**PF3D7_1454000, RNA-binding protein, putative in Plasmodium falciparum**

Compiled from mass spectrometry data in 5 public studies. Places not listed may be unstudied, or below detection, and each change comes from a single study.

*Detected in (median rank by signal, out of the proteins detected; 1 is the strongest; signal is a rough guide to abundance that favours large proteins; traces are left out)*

• gametocytes: #1400 of 4300 (1 study)
• stage V gametocytes: #1500 of 2300 (1 study)
• cultured cells (Plasmodium falciparum with Homo sapiens): #1600 of 2500 (1 study)
• cultured cells: #2100 of 3800 (2 studies, 1800 to 2400)
• asexual blood stage (Plasmodium falciparum with Homo sapiens): #3500 of 5900 (1 study)